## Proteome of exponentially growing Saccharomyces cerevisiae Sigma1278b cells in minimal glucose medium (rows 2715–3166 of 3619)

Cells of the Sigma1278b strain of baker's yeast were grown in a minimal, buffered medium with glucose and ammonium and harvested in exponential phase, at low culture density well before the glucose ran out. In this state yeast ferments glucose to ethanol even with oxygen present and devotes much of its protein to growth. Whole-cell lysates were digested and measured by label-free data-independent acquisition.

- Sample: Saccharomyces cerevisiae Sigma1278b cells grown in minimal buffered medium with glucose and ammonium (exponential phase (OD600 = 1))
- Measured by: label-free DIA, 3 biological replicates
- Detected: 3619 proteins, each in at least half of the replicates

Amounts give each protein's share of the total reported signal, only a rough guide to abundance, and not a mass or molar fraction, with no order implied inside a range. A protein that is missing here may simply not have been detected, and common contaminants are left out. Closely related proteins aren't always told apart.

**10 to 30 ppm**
- AAR2 A1 cistron-splicing factor AAR2 [P32357]
- ADA2 SAGA complex subunit ADA2 [Q02336]
- AFG3 Mitochondrial inner membrane m-AAA protease component YTA10 [P39925]
- AIM32 Altered inheritance of mitochondria protein 32 [Q04689]
- AKL1 Serine/threonine-protein kinase AKL1 [P38080]
- ALG9 Alpha-1,2-mannosyltransferase ALG9 [P53868]
- ALY2 Arrestin-related trafficking adapter 3 [P47029]
- APL2 AP-1 complex subunit beta-1 [P36000]
- APM4 AP-2 complex subunit mu [Q99186]
- APN2 DNA-(apurinic or apyrimidinic site) endonuclease 2 [P38207]
- ASG1 Activator of stress genes 1 [P40467]
- ATG1 Serine/threonine-protein kinase ATG1 [P53104]
- ATG19 Autophagy-related protein 19 [P35193]
- ATG26 Sterol 3-beta-glucosyltransferase [Q06321]
- ATG4 Cysteine protease ATG4 [P53867]
- ATP10 Mitochondrial ATPase complex subunit ATP10 [P18496]
- ATS1 Protein KTI13 [P31386]
- AVT3 Vacuolar amino acid transporter 3 [P36062]
- BNI1 Protein BNI1 [P41832]
- BPH1 Beige protein homolog 1 [P25356]
- BPT1 Bile pigment transporter 1 [P14772]
- BUD2 Inhibitory regulator protein BUD2/CLA2 [P33314]
- BUD31 Pre-mRNA-splicing factor BUD31 [P25337]
- BUR2 Protein BUR2 [Q05949]
- CDC40 Pre-mRNA-processing factor 17 [P40968]
- CDC43 Geranylgeranyl transferase type-1 subunit beta [P18898]
- CDD1 Cytidine deaminase [Q06549]
- CEF1 Pre-mRNA-splicing factor CEF1 [Q03654]
- CEX1 Cytoplasmic export protein 1 [Q12453]
- CGR1 rRNA-processing protein CGR1 [P53188]
- COG8 Conserved oligomeric Golgi complex subunit 8 [Q04632]
- CRC1 Mitochondrial carnitine carrier [Q12289]
- CSR2 Transcription factor CSR2 [Q12734]
- CST26 2-acyl-1-lysophosphatidylinositol acyltransferase [P38226]
- CTF4 DNA polymerase alpha-binding protein [Q01454]
- CTI6 Histone deacetylase complex subunit CTI6 [Q08923]
- CTS1 Endochitinase [P29029]
- CWC24 Pre-mRNA-splicing factor CWC24 [P53769]
- DAK2 Dihydroxyacetone kinase 2 [P43550]
- DBP7 ATP-dependent RNA helicase DBP7 [P36120]
- DOT6 Transcriptional regulatory protein DOT6 [P40059]
- DRS2 Phospholipid-transporting ATPase DRS2 [P39524]
- DUG3 Probable glutamine amidotransferase DUG3 [P53871]
- ECM15 UPF0045 protein ECM15 [P35195]
- ECM16 Probable ATP-dependent RNA helicase DHR1 [Q04217]
- EGH1 Ergosteryl-beta-glucosidase [P40566]
- ERC1 Ethionine resistance-conferring protein 1 [P38767]
- ERG5 C-22 sterol desaturase ERG5 [P54781]
- ERV29 ER-derived vesicles protein ERV29 [P53337]
- FIR1 Factor interacting with REF2 [P40020]
- FKH1 Fork head protein homolog 1 [P40466]
- FLC3 Putative flavin carrier protein 3 [P53121]
- FMP10 Uncharacterized mitochondrial membrane protein FMP10 [P40098]
- FUB1 Silencing boundary-establishment protein FUB1 [P25659]
- GAL11 Mediator of RNA polymerase II transcription subunit 15 [P19659]
- GCD1 Translation initiation factor eIF2B subunit gamma [P09032]
- GCN3 Translation initiation factor eIF2B subunit alpha [P14741]
- GDH3 NADP-specific glutamate dehydrogenase 2 [P39708]
- GPC1 Glycerophosphocholine acyltransferase 1 [P48236]
- GTR1 GTP-binding protein GTR1 [Q00582]
- GYP7 GTPase-activating protein GYP7 [P48365]
- HAA1 Transcriptional activator HAA1 [Q12753]
- HAL9 Halotolerance protein 9 [Q12180]
- HAP1 Heme-responsive zinc finger transcription factor HAP1 [P0CE41]
- HEH2 Inner nuclear membrane protein HEH2 [Q03281]
- HOS1 Histone deacetylase HOS1 [Q12214]
- HOS3 Histone deacetylase HOS3 [Q02959]
- HRD1 ERAD-associated E3 ubiquitin-protein ligase HRD1 [Q08109]
- HXT2 High-affinity glucose transporter HXT2 [P23585]
- HYM1 Protein HYM1 [P32464]
- IBD2 Protein IBD2 [P53892]
- IFM1 Translation initiation factor IF-2, mitochondrial [P25038]
- ISU2 Iron sulfur cluster assembly protein 2, mitochondrial [Q12056]
- ISW1 ISWI chromatin-remodeling complex ATPase ISW1 [P38144]
- KRE33 RNA cytidine acetyltransferase [P53914]
- LAA2 Clathrin adapter accessory protein LAA2 [P32788]
- LAG2 Cullin-associated NEDD8-dissociated protein 1 homolog [Q92325]
- LAM5 Membrane-anchored lipid-binding protein LAM5 [P43560]
- LAS17 Proline-rich protein LAS17 [Q12446]
- LCB1 Serine palmitoyltransferase 1 [P25045]
- LEM3 Phospholipid-transporting ATPase accessory subunit LEM3 [P42838]
- LOA1 Lysophosphatidic acid:oleoyl-CoA acyltransferase 1 [Q06508]
- LPX1 Peroxisomal membrane protein LPX1 [Q12405]
- MAK32 Protein MAK32 [P23060]
- MAK5 ATP-dependent RNA helicase MAK5 [P38112]
- MCM6 DNA replication licensing factor MCM6 [P53091]
- MCM7 DNA replication licensing factor MCM7 [P38132]
- MHO1 MEMO1 family protein MHO1 [P47085]
- MIC27 MICOS complex subunit MIC27 [P50945]
- MIX14 Mitochondrial intermembrane space cysteine motif-containing protein MIX14 [Q04341]
- MKS1 Negative regulator of RAS-cAMP pathway [P34072]
- MNL2 Putative endoplasmic reticulum mannosidase MNL2 [Q12205]
- MNR2 Manganese resistance protein MNR2 [P35724]
- MNS1 Endoplasmic reticulum mannosyl-oligosaccharide 1,2-alpha-mannosidase [P32906]
- MOT1 TATA-binding protein-associated factor MOT1 [P32333]
- MPP6 M-phase phosphoprotein 6 homolog [P53725]
- MRPL35 Large ribosomal subunit protein mL38 [Q06678]
- MRPL51 Large ribosomal subunit protein mL43 [Q06090]
- MRPL7 Large ribosomal subunit protein uL5m [P36519]
- MSH2 DNA mismatch repair protein MSH2 [P25847]
- NAT3 N-terminal acetyltransferase B complex catalytic subunit NAT3 [Q06504]
- NCR1 NPC intracellular sterol transporter 1-related protein 1 [Q12200]
- NOC3 Nucleolar complex-associated protein 3 [Q07896]
- NSA2 Ribosome biogenesis protein NSA2 [P40078]
- NTA1 Protein N-terminal amidase [P40354]
- NUP1 Nucleoporin NUP1 [P20676]
- NUP82 Nucleoporin NUP82 [P40368]
- NYV1 Vacuolar v-SNARE NYV1 [Q12255]
- OCT1 Mitochondrial intermediate peptidase [P35999]
- PAH1 Phosphatidic acid phosphohydrolase 1 [P32567]
- PAN2 PAN2-PAN3 deadenylation complex catalytic subunit PAN2 [P53010]
- PAN3 PAN2-PAN3 deadenylation complex subunit PAN3 [P36102]
- PCT1 Choline-phosphate cytidylyltransferase [P13259]
- PEP1 Vacuolar protein sorting/targeting protein VPS10 [P32319]
- PEP5 E3 ubiquitin-protein ligase PEP5 [P12868]
- PGD1 Mediator of RNA polymerase II transcription subunit 3 [P40356]
- PHO87 Inorganic phosphate transporter PHO87 [P25360]
- PIN2 [PSI+] induction protein 2 [Q12057]
- PKH1 Serine/threonine-protein kinase PKH1 [Q03407]
- PML1 Pre-mRNA leakage protein 1 [Q07930]
- POP8 Ribonucleases P/MRP protein subunit POP8 [P38208]
- PPE1 Protein phosphatase methylesterase 1 [P38796]
- PRP45 Pre-mRNA-processing protein 45 [P28004]
- PRP46 Pre-mRNA-splicing factor PRP46 [Q12417]
- PRY2 Protein PRY2 [P36110]
- PRY3 Cell wall protein PRY3 [P47033]
- PSR1 Phosphatase PSR1 [Q07800]
- PSR2 Probable phosphatase PSR2 [Q07949]
- PTA1 Pre-tRNA-processing protein PTA1 [Q01329]
- PTC4 Protein phosphatase 2C homolog 4 [P38089]
- PUF3 mRNA-binding protein PUF3 [Q07807]
- RAD61 Protein RAD61 [Q99359]
- RAD7 DNA repair protein RAD7 [P06779]
- RCM1 25S rRNA (cytosine(2278)-C(5))-methyltransferase [P53972]
- RDH54 DNA repair and recombination protein RDH54 [P38086]
- REX4 RNA exonuclease 4 [Q08237]
- RGA1 Rho-type GTPase-activating protein 1 [P39083]
- RGA2 Rho-type GTPase-activating protein 2 [Q06407]
- RIO1 Serine/threonine-protein kinase RIO1 [Q12196]
- RKM2 Ribosomal lysine N-methyltransferase 2 [Q03942]
- RKM3 Ribosomal lysine N-methyltransferase 3 [P38222]
- RMD1 Sporulation protein RMD1 [Q03441]
- RNY1 Ribonuclease T2-like [Q02933]
- ROT2 Glucosidase 2 subunit alpha [P38138]
- RPF1 Ribosome production factor 1 [P38805]
- RPL29 Large ribosomal subunit protein eL29 [P05747]
- RRD1 Serine/threonine-protein phosphatase 2A activator 1 [P40454]
- RRI2 COP9 signalosome complex subunit 10 [Q12348]
- RRP36 rRNA biogenesis protein RRP36 [Q12481]
- RSA1 Ribosome assembly 1 protein [Q08932]
- RSC1 Chromatin structure-remodeling complex subunit RSC1 [P53236]
- RSC3 Chromatin structure-remodeling complex protein RSC3 [Q06639]
- RSC4 Chromatin structure-remodeling complex subunit RSC4 [Q02206]
- RTN2 Reticulon-like protein 2 [Q12443]
- SAP190 SIT4-associating protein SAP190 [P36123]
- SCM3 Protein SCM3 [Q12334]
- SDH6 Succinate dehydrogenase assembly factor 1, mitochondrial [Q3E785]
- SEC3 Exocyst complex component SEC3 [P33332]
- SED5 Integral membrane protein SED5 [Q01590]
- SEN15 tRNA-splicing endonuclease subunit SEN15 [Q04675]
- SEY1 Protein SEY1 [Q99287]
- SHR3 Secretory component protein SHR3 [Q02774]
- SIP1 SNF1 protein kinase subunit beta-1 [P32578]
- SIR3 Regulatory protein SIR3 [P06701]
- SKI7 Superkiller protein 7 [Q08491]
- SKI8 Antiviral protein SKI8 [Q02793]
- SKN1 Beta-glucan synthesis-associated protein SKN1 [P33336]
- SKT5 Chitin synthase regulator SKT5 [P34226]
- SLM1 Phosphatidylinositol 4,5-bisphosphate-binding protein SLM1 [P40485]
- SLM3 Mitochondrial tRNA-specific 2-thiouridylase 1 [Q12093]
- SLU7 Pre-mRNA-splicing factor SLU7 [Q02775]
- SNF1 Carbon catabolite-derepressing protein kinase [P06782]
- SNF12 Transcription regulatory protein SNF12 [P53628]
- SNU71 U1 small nuclear ribonucleoprotein component SNU71 [P53207]
- SPC34 DASH complex subunit SPC34 [P36131]
- SPP2 Pre-mRNA-splicing factor SPP2 [Q02521]
- SRP68 Signal recognition particle subunit SRP68 [P38687]
- SSF2 Ribosome biogenesis protein SSF2 [Q12153]
- SSH1 Sec sixty-one protein homolog [P38353]
- SSK1 Osmolarity two-component system protein SSK1 [Q07084]
- STE7 Serine/threonine-protein kinase STE7 [P06784]
- STP3 Zinc finger protein STP3 [Q05937]
- SWR1 Helicase SWR1 [Q05471]
- TDA1 Serine/threonine-protein kinase TDA1 [Q03533]
- TEA1 TY1 enhancer activator [P47988]
- TIM21 Mitochondrial import inner membrane translocase subunit TIM21 [P53220]
- TLG2 t-SNARE affecting a late Golgi compartment protein 2 [Q08144]
- TPK2 cAMP-dependent protein kinase type 2 [P06245]
- TSA2 Peroxiredoxin TSA2 [Q04120]
- UBP12 Ubiquitin carboxyl-terminal hydrolase 12 [P39538]
- UBP2 Ubiquitin carboxyl-terminal hydrolase 2 [Q01476]
- UBP7 Ubiquitin carboxyl-terminal hydrolase 7 [P40453]
- UFO1 Ubiquitin ligase complex F-box protein UFO1 [Q04511]
- URK1 Uridine kinase [P27515]
- USE1 Protein transport protein USE1 [P53146]
- UTP18 U3 small nucleolar RNA-associated protein 18 [P40362]
- UTP7 U3 small nucleolar RNA-associated protein 7 [P40055]
- VAC7 Vacuolar segregation protein 7 [P53950]
- VAM3 Syntaxin VAM3 [Q12241]
- VAM6 Vacuolar morphogenesis protein 6 [Q07468]
- VNX1 Low affinity vacuolar monovalent cation/H(+) antiporter [P42839]
- VPS28 Vacuolar protein sorting-associated protein 28 [Q02767]
- VPS53 Vacuolar protein sorting-associated protein 53 [P47061]
- VSB1 Vacuolar basic amino acid transporter VSB1 [P53273]
- XRS2 DNA repair protein XRS2 [P33301]
- YAF9 Protein AF-9 homolog [P53930]
- YAT2 Carnitine O-acetyltransferase YAT2 [P40017]
- YCL012C UPF0357 protein YCL012C [Q8J0M4]
- YDL057W Putative uncharacterized protein YDL057W [Q07379]
- YDR222W SVF1-like protein YDR222W [Q04925]
- YER152C Uncharacterized protein YER152C [P10356]
- YET1 Endoplasmic reticulum transmembrane protein 1 [P35723]
- YGR042W Uncharacterized protein YGR042W [P53227]
- YHR045W Putative uncharacterized protein YHR045W [P38775]
- YLF2 Obg-like ATPase homolog [P38746]
- YLR419W Putative ATP-dependent RNA helicase YLR419W [Q06698]
- YMC2 Carrier protein YMC2, mitochondrial [P38087]
- YME2 Mitochondrial escape protein 2 [P32843]
- YNL115C Uncharacterized vacuolar membrane protein YNL115C [P53925]
- YOR020W-A Uncharacterized protein YOR020W-A [Q3E824]
- YOR385W Uncharacterized protein YOR385W [Q08909]
- YPR063C Uncharacterized protein YPR063C [Q12160]
- YPS1 Aspartic proteinase 3 [P32329]

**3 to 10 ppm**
- AGE1 ADP-ribosylation factor GTPase-activating protein effector protein 1 [Q04412]
- AIM39 Altered inheritance of mitochondria protein 39, mitochondrial [Q08223]
- AKR1 Palmitoyltransferase AKR1 [P39010]
- ALG13 UDP-N-acetylglucosamine transferase subunit ALG13 [P53178]
- ALK1 Serine/threonine-protein kinase Haspin homolog ALK1 [P43633]
- AME1 Inner kinetochore subunit AME1 [P38313]
- APM1 AP-1 complex subunit mu-1-I [Q00776]
- ARG2 Amino-acid acetyltransferase, mitochondrial [P40360]
- ATG20 Autophagy-related protein 20 [Q07528]
- AVT1 Vacuolar amino acid transporter 1 [P47082]
- AXL2 Axial budding pattern protein 2 [P38928]
- AZF1 Transcription factor AZF1 [P41696]
- BAS1 Myb-like DNA-binding protein BAS1 [P22035]
- BCD1 Box C/D snoRNA protein 1 [P38772]
- BCH1 Protein BCH1 [Q05029]
- BIO4 Dethiobiotin synthetase [P53630]
- BUD16 Putative pyridoxal kinase BUD16 [P39988]
- BUD22 Bud site selection protein 22 [Q04347]
- BUD7 Bud site selection protein 7 [Q08754]
- CCL1 Cyclin CCL1 [P37366]
- CCR4 CCR4-Not complex 3'-5'-exoribonuclease subunit Ccr4 [P31384]
- CDC14 Tyrosine-protein phosphatase CDC14 [Q00684]
- CDH1 APC/C activator protein CDH1 [P53197]
- CIN5 AP-1-like transcription factor YAP4 [P40917]
- CNE1 Calnexin homolog [P27825]
- COA4 Cytochrome oxidase assembly factor 4 [Q05809]
- COG6 Conserved oligomeric Golgi complex subunit 6 [P53959]
- COX15 Heme A synthase COX15 [P40086]
- CSM3 Chromosome segregation in meiosis protein 3 [Q04659]
- CST6 ATF/CREB activator 2 [P40535]
- CTR9 RNA polymerase-associated protein CTR9 [P89105]
- CUP2 Transcriptional activator protein CUP2 [P15315]
- DCC1 Sister chromatid cohesion protein DCC1 [P25559]
- DCW1 Mannan endo-1,6-alpha-mannosidase DCW1 [P36091]
- DMA2 E3 ubiquitin-protein ligase DMA2 [P53924]
- DSL1 Protein transport protein DSL1 [P53847]
- DUF1 DUB-associated factor 1 [Q99247]
- DUN1 DNA damage response protein kinase DUN1 [P39009]
- DUR1,2 Urea amidolyase [P32528]
- EAF5 Chromatin modification-related protein EAF5 [P39995]
- EAF6 Chromatin modification-related protein EAF6 [P47128]
- EAF7 Chromatin modification-related protein EAF7 [P53911]
- EAR1 Protein EAR1 [Q03212]
- ECM2 Pre-mRNA-splicing factor SLT11 [P38241]
- ECM29 Proteasome component ECM29 [P38737]
- ELC1 Elongin-C [Q03071]
- ENB1 Siderophore iron transporter ENB1 [Q08299]
- ERG25 C-4 methylsterol oxidase ERG25 [P53045]
- ERV46 ER-derived vesicles protein ERV46 [P39727]
- EXO70 Exocyst complex component EXO70 [P19658]
- FAA2 Long-chain-fatty-acid--CoA ligase 2 [P39518]
- FAA3 Long-chain-fatty-acid--CoA ligase 3 [P39002]
- FZO1 Mitofusin FZO1 [P38297]
- GAD1 Glutamate decarboxylase [Q04792]
- GDE1 Glycerophosphocholine phosphodiesterase GDE1 [Q02979]
- GEA2 ARF guanine-nucleotide exchange factor 2 [P39993]
- GIS1 Transcriptional activator/repressor GIS1 [Q03833]
- GLE1 mRNA export factor GLE1 [Q12315]
- GRS2 Glycine--tRNA ligase 2 [Q06817]
- GUD1 Probable guanine deaminase [Q07729]
- GYP5 GTPase-activating protein GYP5 [Q12344]
- HAP5 Transcriptional activator HAP5 [Q02516]
- HDA2 HDA1 complex subunit 2 [Q06629]
- HEM14 Protoporphyrinogen oxidase [P40012]
- HER2 Glutamyl-tRNA(Gln) amidotransferase subunit A, mitochondrial [Q03557]
- HOT1 High-osmolarity-induced transcription protein 1 [Q03213]
- HSK3 DASH complex subunit HSK3 [P69852]
- HSP33 Probable glutathione-independent glyoxalase HSP33 [Q08914]
- HSV2 SVP1-like protein 2 [P50079]
- HTD2 Hydroxyacyl-thioester dehydratase type 2, mitochondrial [P38790]
- HXT1 Low-affinity glucose transporter HXT1 [P32465]
- HXT5 Probable glucose transporter HXT5 [P38695]
- IDS2 IME2-dependent-signaling protein [P46958]
- IFH1 Protein IFH1 [P39520]
- INO80 Chromatin-remodeling ATPase INO80 [P53115]
- IQG1 Ras GTPase-activating-like protein IQG1 [Q12280]
- IRC15 Increased recombination centers protein 15 [Q02733]
- ISM1 Isoleucine--tRNA ligase, mitochondrial [P48526]
- ITC1 Imitation switch two complex protein 1 [P53125]
- KKQ8 Probable serine/threonine-protein kinase KKQ8 [P36004]
- KTR3 Probable mannosyltransferase KTR3 [P38130]
- KTR4 Probable mannosyltransferase KTR4 [P38131]
- KTR6 Mannosyltransferase KTR6 [P54070]
- LAM6 Membrane-anchored lipid-binding protein LAM6 [Q08001]
- LCB4 Sphingoid long chain base kinase 4 [Q12246]
- LDB7 Chromatin structure-remodeling complex protein RSC14 [P38210]
- LEC1 PX domain-containing protein LEC1 [Q06839]
- LIP1 Ceramide synthase subunit LIP1 [Q03579]
- LOT5 Protein LOT5 [P34234]
- LRO1 Phospholipid:diacylglycerol acyltransferase [P40345]
- LTE1 Guanine nucleotide exchange factor LTE1 [P07866]
- MBP1 Transcription factor MBP1 [P39678]
- MDL2 ATP-dependent permease MDL2, mitochondrial [P33311]
- MDN1 Midasin [Q12019]
- MFB1 Mitochondrial F-box protein MFB1 [Q04922]
- MHR1 Large ribosomal subunit protein mL67 [Q06630]
- MMS21 E3 SUMO-protein ligase MMS21 [P38632]
- MNN4 Mannosyltransferase regulator 4 [P36044]
- MRE11 Double-strand break repair protein MRE11 [P32829]
- MRM1 rRNA methyltransferase 1, mitochondrial [P25270]
- MRP2 Small ribosomal subunit protein uS14m [P10663]
- MRPL22 Large ribosomal subunit protein uL22m [P53881]
- MRPL49 Large ribosomal subunit protein bL21m [P40858]
- MRPL9 Large ribosomal subunit protein uL3m [P31334]
- MRPS9 Small ribosomal subunit protein uS9m [P38120]
- MRX3 MIOREX complex component 3 [P38172]
- MSP1 Outer mitochondrial transmembrane helix translocase [P28737]
- MSR1 Arginine--tRNA ligase, mitochondrial [P38714]
- MTF2 Mitochondrial translation factor 2 [P10849]
- MUP1 High-affinity methionine permease [P50276]
- MYO1 Myosin-1 [P08964]
- MYO4 Myosin-4 [P32492]
- NAM8 Protein NAM8 [Q00539]
- NGL3 Probable RNA exonuclease NGL3 [Q03210]
- NMD2 Nonsense-mediated mRNA decay protein 2 [P38798]
- NPP1 Ectonucleotide pyrophosphatase/phosphodiesterase 1 [P25353]
- NUP49 Nucleoporin NUP49/NSP49 [Q02199]
- NUP85 Nucleoporin NUP85 [P46673]
- NVJ2 Nucleus-vacuole junction protein 2 [Q06833]
- OAR1 3-oxoacyl-[acyl-carrier-protein] reductase [P35731]
- OCA4 Protein OCA4 [P25366]
- PCF11 Protein PCF11 [P39081]
- PEX25 Peroxisomal membrane protein PEX25 [Q02969]
- PEX30 Peroxisomal membrane protein PEX30 [Q06169]
- PFF1 Vacuolar membrane protease [P38244]
- PHO80 PHO85 cyclin PHO80 [P20052]
- PIB1 E3 ubiquitin-protein ligase PIB1 [Q06651]
- POT1 3-ketoacyl-CoA thiolase, peroxisomal [P27796]
- PRP22 Pre-mRNA-splicing factor ATP-dependent RNA helicase PRP22 [P24384]
- PRP40 Pre-mRNA-processing protein PRP40 [P33203]
- PSK1 Serine/threonine-protein kinase PSK1 [P31374]
- PTP3 Tyrosine-protein phosphatase 3 [P40048]
- PUS6 tRNA pseudouridine(31) synthase [P53294]
- PUS9 tRNA pseudouridine(32) synthase, mitochondrial [Q12069]
- RAD14 DNA repair protein RAD14 [P28519]
- RAD18 Postreplication repair E3 ubiquitin-protein ligase RAD18 [P10862]
- RAD50 DNA repair protein RAD50 [P12753]
- RCF1 Respiratory supercomplex factor 1, mitochondrial [Q03713]
- REF2 RNA end formation protein 2 [P42073]
- RET1 DNA-directed RNA polymerase III subunit RPC2 [P22276]
- ROY1 Non-SCF-type F-box protein ROY1 [Q04847]
- RPC82 DNA-directed RNA polymerase III subunit RPC3 [P32349]
- RRP12 Ribosomal RNA-processing protein 12 [Q12754]
- RTG1 Retrograde regulation protein 1 [P32607]
- RTS3 Protein phosphatase type 2A regulatory subunit RTS3 [P53289]
- RTT109 Histone acetyltransferase RTT109 [Q07794]
- RXT3 Transcriptional regulatory protein RXT3 [Q07458]
- SAK1 SNF1-activating kinase 1 [P38990]
- SAP185 SIT4-associating protein SAP185 [P40856]
- SCO2 Protein SCO2, mitochondrial [P38072]
- SDA1 Protein SDA1 [P53313]
- SEA4 SEH-associated protein 4 [P38164]
- SEC1 Protein transport protein SEC1 [P30619]
- SEC2 Rab guanine nucleotide exchange factor SEC2 [P17065]
- SEC8 Exocyst complex component SEC8 [P32855]
- SED4 Putative guanine nucleotide-exchange factor SED4 [P25365]
- SET3 SET domain-containing protein 3 [P36124]
- SFB2 SED5-binding protein 2 [P53953]
- SHE4 SWI5-dependent HO expression protein 4 [P51534]
- SHE9 Sensitive to high expression protein 9, mitochondrial [Q04172]
- SKO1 CRE-binding bZIP protein SKO1 [Q02100]
- SLD5 DNA replication complex GINS protein SLD5 [Q03406]
- SLM5 Asparagine--tRNA ligase, mitochondrial [P25345]
- SMC1 Structural maintenance of chromosomes protein 1 [P32908]
- SNL1 HSP70 co-chaperone SNL1 [P40548]
- SNU66 66 kDa U4/U6.U5 small nuclear ribonucleoprotein component [Q12420]
- SOP4 Protein SOP4 [P39543]
- SPC105 Outer kinetochore KNL1 complex subunit SPC105 [P53148]
- SPC3 Signal peptidase complex subunit 3 [Q12133]
- SPC72 Gamma tubulin complex adapter SPC72 [P39723]
- SPT2 Protein SPT2 [P06843]
- SRO7 Lethal(2) giant larvae protein homolog SRO7 [Q12038]
- STB4 Probable transcriptional regulatory protein STB4 [P50104]
- STE12 Protein STE12 [P13574]
- STF1 F(1)-ATPase inhibitor STF1, mitochondrial [P01098]
- STP2 Transcription factor STP2 [P38704]
- STP4 Zinc finger protein STP4 [Q07351]
- STV1 V-type proton ATPase subunit a, Golgi isoform [P37296]
- SWC3 SWR1-complex protein 3 [P31376]
- SWC4 SWR1-complex protein 4 [P53201]
- SWM2 Nucleolar protein SWM2 [P40342]
- TAD2 tRNA-specific adenosine deaminase subunit TAD2 [P47058]
- TAF13 Transcription initiation factor TFIID subunit 13 [P11747]
- TAH11 Cell division cycle protein CDT1 [P47112]
- TBF1 Protein TBF1 [Q02457]
- TDA11 Topoisomerase I damage affected protein 11 [P38854]
- TFB5 General transcription and DNA repair factor IIH subunit TFB5 [Q3E7C1]
- TLG1 t-SNARE affecting a late Golgi compartment protein 1 [Q03322]
- TMA23 Protein TMA23 [Q03525]
- TRI1 Protein TRI1 [Q05024]
- TRS120 Trafficking protein particle complex II-specific subunit 120 [Q04183]
- TSC13 Very-long-chain enoyl-CoA reductase [Q99190]
- TY2A-C Transposon Ty2-C Gag polyprotein [P25383]
- TYE7 Transcription factor TYE7 [P33122]
- UBC12 NEDD8-conjugating enzyme UBC12 [P52491]
- UBP13 Ubiquitin carboxyl-terminal hydrolase 13 [P38187]
- UBX2 UBX domain-containing protein 2 [Q04228]
- UFD4 Ubiquitin fusion degradation protein 4 [P33202]
- URN1 Pre-mRNA-splicing factor URN1 [Q06525]
- UTP6 U3 small nucleolar RNA-associated protein 6 [Q02354]
- VMA9 V-type proton ATPase subunit e [Q3E7B6]
- VMS1 tRNA endonuclease VMS1 [Q04311]
- VPS20 Vacuolar protein sorting-associated protein 20 [Q04272]
- VPS36 Vacuolar protein-sorting-associated protein 36 [Q06696]
- XDJ1 DnaJ protein homolog XDJ1 [P39102]
- YAP3 AP-1-like transcription factor YAP3 [P38749]
- YBL029C-A UPF0768 protein YBL029C-A [Q3E756]
- YBL086C Uncharacterized protein YBL086C [P38177]
- YBP2 YAP1-binding protein 2 [P53169]
- YDC1 Alkaline ceramidase YDC1 [Q02896]
- YDL157C Uncharacterized protein YDL157C, mitochondrial [Q12082]
- YDL177C IMPACT family member YDL177C [Q12257]
- YDR109C D-ribulokinase YDR109C [Q04585]
- YEH1 Sterol esterase 1 [Q07804]
- YGR201C Putative elongation factor 1 gamma homolog [P42936]
- YGR237C Uncharacterized protein YGR237C [P50089]
- YJL049W Uncharacterized protein YJL049W [P47048]
- YJR149W Putative nitronate monooxygenase [P47177]
- YLR108C BTB/POZ domain-containing protein YLR108C [Q12259]
- YLR271W Uncharacterized protein YLR271W [Q06152]
- YML037C Uncharacterized protein YML037C [Q03703]
- YNL193W Uncharacterized protein YNL193W [P53870]
- YOL159C-A Uncharacterized protein YOL159C-A [Q3E769]
- YOR022C Probable phospholipase YOR022C, mitochondrial [Q12204]
- YPL108W Uncharacterized protein YPL108W [Q02872]
- YPL247C WD repeat-containing protein YPL247C [Q12523]
- YSP2 Membrane-anchored lipid-binding protein YSP2 [Q06681]
- YTA7 ATPase histone chaperone YTA7 [P40340]
- ZDS2 Protein ZDS2 [P54786]